Cricetulus griseus P4hb – Protein disulfide-isomerase

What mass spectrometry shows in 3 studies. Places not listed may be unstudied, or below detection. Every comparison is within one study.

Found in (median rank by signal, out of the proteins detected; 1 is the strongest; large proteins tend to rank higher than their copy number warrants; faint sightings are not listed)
CHO-K1 cells: rank 8 of 820 (2 studies, 8 to 9)
CHO cells: rank 18 of 1100 (1 study)

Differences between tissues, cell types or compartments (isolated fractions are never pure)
small extracellular vesicles vs microvesicles, late death phase [Cricetulus griseus CHO-K1 cells]: 11× higher (n=2)